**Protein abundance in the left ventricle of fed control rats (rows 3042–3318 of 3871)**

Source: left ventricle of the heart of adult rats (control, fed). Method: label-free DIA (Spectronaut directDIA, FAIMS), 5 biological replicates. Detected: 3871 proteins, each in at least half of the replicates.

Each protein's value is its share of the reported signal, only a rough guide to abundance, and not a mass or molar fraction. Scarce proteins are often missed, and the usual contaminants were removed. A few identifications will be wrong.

3042. Ppic [3.8 ppm]
3043. Rilpl1 [3.8 ppm]
3044. Mtmr6 [3.8 ppm]
3045. Hnrnpll [3.8 ppm]
3046. Napepld [3.7 ppm]
3047. Cbx3 [3.7 ppm]
3048. Nrbp2 [3.7 ppm]
3049. A0A0G2K6C7 [3.7 ppm]
3050. Ppm1g [3.7 ppm]
3051. Egfr [3.7 ppm]
3052. Supt5h [3.7 ppm]
3053. Fmo3 [3.7 ppm]
3054. Ifit2 [3.7 ppm]
3055. Dkc1 [3.7 ppm]
3056. E9PTY6 [3.7 ppm]
3057. Lsm1 [3.7 ppm]
3058. Dennd4c [3.7 ppm]
3059. D3ZKH0 [3.7 ppm]
3060. Tex2 [3.7 ppm]
3061. Usp13 [3.7 ppm]
3062. Ddx46 [3.7 ppm]
3063. Adam10 [3.7 ppm]
3064. Snrpa [3.7 ppm]
3065. Akap6 [3.7 ppm]
3066. Cpd [3.7 ppm]
3067. Cnot1 [3.7 ppm]
3068. Srp72 [3.7 ppm]
3069. Irf2bpl [3.7 ppm]
3070. Irgm [3.6 ppm]
3071. Pbdc1 [3.6 ppm]
3072. Abhd12 [3.6 ppm]
3073. Csnk2a2 [3.6 ppm]
3074. Exoc7 [3.6 ppm]
3075. Csrp2 [3.6 ppm]
3076. Adissp [3.6 ppm]
3077. Igfbp7 [3.6 ppm]
3078. Oma1 [3.6 ppm]
3079. Esyt2 [3.6 ppm]
3080. Ipo9 [3.6 ppm]
3081. Dhx30 [3.6 ppm]
3082. Smpd1 [3.6 ppm]
3083. Ubr3 [3.6 ppm]
3084. Hsd17b12 [3.6 ppm]
3085. Vipas39 [3.6 ppm]
3086. Sec61a1 [3.6 ppm]
3087. Eml4 [3.6 ppm]
3088. Aktip [3.6 ppm]
3089. Pde2a [3.6 ppm]
3090. Scfd2 [3.6 ppm]
3091. Akr1e2 [3.6 ppm]
3092. Psme4 [3.5 ppm]
3093. Efemp1 [3.5 ppm]
3094. Arhgef2 [3.5 ppm]
3095. Tcp11l2 [3.5 ppm]
3096. Shank3 [3.5 ppm]
3097. B5DF74 [3.5 ppm]
3098. Hnrnph3 [3.5 ppm]
3099. Ptk2 [3.5 ppm]
3100. Gosr1 [3.5 ppm]
3101. Naa25 [3.5 ppm]
3102. Tatdn1 [3.5 ppm]
3103. Vps33b [3.5 ppm]
3104. Rab9a [3.5 ppm]
3105. Washc3 [3.5 ppm]
3106. Q5RJK9 [3.5 ppm]
3107. Fhod3 [3.5 ppm]
3108. Mocs3 [3.5 ppm]
3109. Rassf3 [3.4 ppm]
3110. Gbf1 [3.4 ppm]
3111. Gnb5 [3.4 ppm]
3112. Rbck1 [3.4 ppm]
3113. Pgpep1 [3.4 ppm]
3114. Pdcd4 [3.4 ppm]
3115. Ehhadh [3.4 ppm]
3116. Alas1 [3.4 ppm]
3117. Eif4g3 [3.4 ppm]
3118. Mapk12 [3.4 ppm]
3119. Pcid2 [3.4 ppm]
3120. M0R6B9 [3.4 ppm]
3121. Naa20 [3.4 ppm]
3122. Psmb9 [3.4 ppm]
3123. Snapin [3.4 ppm]
3124. Ppil3 [3.4 ppm]
3125. Q4QQV0 [3.4 ppm]
3126. F10 [3.4 ppm]
3127. Yme1l1 [3.4 ppm]
3128. Albfm1 [3.4 ppm]
3129. Fam120c [3.4 ppm]
3130. Prkra [3.4 ppm]
3131. Tbcc [3.3 ppm]
3132. Sult1a1 [3.3 ppm]
3133. Lrrc14b [3.3 ppm]
3134. Pgs1 [3.3 ppm]
3135. Copz2 [3.3 ppm]
3136. Fkbp9 [3.3 ppm]
3137. Miga2 [3.3 ppm]
3138. Sil1 [3.3 ppm]
3139. F1LXA9 [3.3 ppm]
3140. Yif1a [3.3 ppm]
3141. Cdk5rap3 [3.3 ppm]
3142. Rwdd1 [3.3 ppm]
3143. Ewsr1 [3.3 ppm]
3144. Tafazzin [3.3 ppm]
3145. Pald1 [3.3 ppm]
3146. Ccpg1 [3.3 ppm]
3147. Exoc4 [3.3 ppm]
3148. Asl [3.3 ppm]
3149. Ric8a [3.3 ppm]
3150. Ddx3y [3.3 ppm]
3151. Acss3 [3.3 ppm]
3152. Dnajc28 [3.3 ppm]
3153. A0A0G2K8D6 [3.3 ppm]
3154. Pde4a [3.3 ppm]
3155. B5DF58 [3.3 ppm]
3156. Gypc [3.3 ppm]
3157. Dcaf6 [3.3 ppm]
3158. Pde12 [3.3 ppm]
3159. Klhl22 [3.2 ppm]
3160. Tsnax [3.2 ppm]
3161. Tmem120a [3.2 ppm]
3162. Dhps [3.2 ppm]
3163. Gpat3 [3.2 ppm]
3164. Armc8 [3.2 ppm]
3165. B5DEJ5 [3.2 ppm]
3166. Ppp3cc [3.2 ppm]
3167. Nufip2 [3.2 ppm]
3168. Dis3l2 [3.2 ppm]
3169. D3ZZW1 [3.2 ppm]
3170. Use1 [3.2 ppm]
3171. Cadps [3.2 ppm]
3172. D3ZTB5 [3.2 ppm]
3173. Mthfd1l [3.2 ppm]
3174. Gnl1 [3.2 ppm]
3175. Exoc2 [3.2 ppm]
3176. A0A0G2JTK4 [3.2 ppm]
3177. Hpdl [3.2 ppm]
3178. Efnb3 [3.2 ppm]
3179. Wbp11 [3.2 ppm]
3180. Lrpap1 [3.2 ppm]
3181. Ublcp1 [3.1 ppm]
3182. Vti1a [3.1 ppm]
3183. Inpp4b [3.1 ppm]
3184. Antkmt [3.1 ppm]
3185. Rmnd1 [3.1 ppm]
3186. C1qb [3.1 ppm]
3187. Daam1 [3.1 ppm]
3188. Gucy1b1 [3.1 ppm]
3189. Stim1 [3.1 ppm]
3190. Tha1 [3.1 ppm]
3191. Rprd1a [3.1 ppm]
3192. D3ZC54 [3.1 ppm]
3193. H6pd [3.1 ppm]
3194. Myo18b [3.1 ppm]
3195. Nbas [3.1 ppm]
3196. Epn3 [3.1 ppm]
3197. Itsn2 [3.1 ppm]
3198. Mocs2 [3.1 ppm]
3199. Lmod1 [3.1 ppm]
3200. A0A1W2Q655 [3.1 ppm]
3201. Q6AYB2 [3.1 ppm]
3202. Map2k2 [3.1 ppm]
3203. Minpp1 [3.1 ppm]
3204. Numb [3.1 ppm]
3205. Ptar1 [3.1 ppm]
3206. Mrpl42 [3.1 ppm]
3207. Ric8b [3.1 ppm]
3208. Hacd3 [3.1 ppm]
3209. Fbxo3 [3.1 ppm]
3210. Trappc9 [3.1 ppm]
3211. Map1s [3.1 ppm]
3212. Dera [3.1 ppm]
3213. Wdsub1 [3.1 ppm]
3214. Dnajc10 [3 ppm]
3215. Erg [3 ppm]
3216. Ogfr [3 ppm]
3217. Stam [3 ppm]
3218. Susd2 [3 ppm]
3219. Edc4 [3 ppm]
3220. Cdkn1b [3 ppm]
3221. Nt5c3b [3 ppm]
3222. Nudt16l2 [3 ppm]
3223. Exoc6 [3 ppm]
3224. Cyp4b1 [3 ppm]
3225. Wls [3 ppm]
3226. Hdac6 [3 ppm]
3227. Commd10 [3 ppm]
3228. Btnl9 [3 ppm]
3229. Mospd2 [3 ppm]
3230. Washc5 [3 ppm]
3231. Eepd1 [3 ppm]
3232. Sec24b [3 ppm]
3233. Gipc1 [3 ppm]
3234. Cd163 [3 ppm]
3235. Bcl2l1 [2.9 ppm]
3236. Otulin [2.9 ppm]
3237. A0A0G2K4I8 [2.9 ppm]
3238. Fundc1 [2.9 ppm]
3239. Lrrc40 [2.9 ppm]
3240. Lrrc2 [2.9 ppm]
3241. Trim7 [2.9 ppm]
3242. Nt5c1a [2.9 ppm]
3243. Tubb1 [2.9 ppm]
3244. B2RYP8 [2.9 ppm]
3245. Csnk1d [2.9 ppm]
3246. Ralgdsl2 [2.9 ppm]
3247. Smarcc2 [2.9 ppm]
3248. Ccdc9b [2.9 ppm]
3249. Ubxn4 [2.9 ppm]
3250. Acad11 [2.9 ppm]
3251. Mif4gd [2.9 ppm]
3252. Abcg3l1 [2.9 ppm]
3253. Zc3h7b [2.9 ppm]
3254. Abcd1 [2.9 ppm]
3255. D3ZHQ1 [2.9 ppm]
3256. B0BNI6 [2.9 ppm]
3257. Ano10 [2.9 ppm]
3258. Atp6v1c1 [2.9 ppm]
3259. Tap2 [2.9 ppm]
3260. Adgrl2 [2.9 ppm]
3261. Xpnpep2 [2.8 ppm]
3262. Smpdl3a [2.8 ppm]
3263. Nfix [2.8 ppm]
3264. Rps6ka5 [2.8 ppm]
3265. Arsb [2.8 ppm]
3266. Mical3 [2.8 ppm]
3267. Rcsd1 [2.8 ppm]
3268. Homer3 [2.8 ppm]
3269. Ccdc93 [2.8 ppm]
3270. Trim35 [2.8 ppm]
3271. Slc25a36 [2.8 ppm]
3272. Trafd1 [2.8 ppm]
3273. Hip1 [2.8 ppm]
3274. Get4 [2.8 ppm]
3275. Nsun4 [2.8 ppm]
3276. Fitm2 [2.8 ppm]
3277. Trappc11 [2.8 ppm]
3278. Nck1 [2.8 ppm]
3279. Fbxo4 [2.8 ppm]
3280. Ppm1e [2.8 ppm]
3281. Dhtkd1 [2.8 ppm]
3282. Pik3r1 [2.8 ppm]
3283. Smad2 [2.8 ppm]
3284. Dnajc15 [2.7 ppm]
3285. Pcmtd2 [2.7 ppm]
3286. Srp14 [2.7 ppm]
3287. Zer1 [2.7 ppm]
3288. Caskin2 [2.7 ppm]
3289. Tnpo2 [2.7 ppm]
3290. Tep1 [2.7 ppm]
3291. H1-1 [2.7 ppm]
3292. Txndc9 [2.7 ppm]
3293. Cdc37l1 [2.7 ppm]
3294. Ube2z [2.7 ppm]
3295. Epb41l1 [2.7 ppm]
3296. Rnmt [2.7 ppm]
3297. Ripor1 [2.7 ppm]
3298. Eif2b1 [2.7 ppm]
3299. Metap1d [2.7 ppm]
3300. Mon2 [2.7 ppm]
3301. Plcb3 [2.7 ppm]
3302. Tnpo3 [2.7 ppm]
3303. Snx17 [2.7 ppm]
3304. Cnbp [2.7 ppm]
3305. Ptpn1 [2.7 ppm]
3306. AABR07026291.1 [2.7 ppm]
3307. Adcy6 [2.7 ppm]
3308. Elac2 [2.7 ppm]
3309. Pdcd2 [2.7 ppm]
3310. Psmg1 [2.7 ppm]
3311. Art4 [2.6 ppm]
3312. A0A0G2K226 [2.6 ppm]
3313. Tor1aip2 [2.6 ppm]
3314. D4A3X0 [2.6 ppm]
3315. Rabgap1l [2.6 ppm]
3316. Llgl2 [2.6 ppm]
3317. D3ZFF8 [2.6 ppm]
3318. Vti1b [2.6 ppm]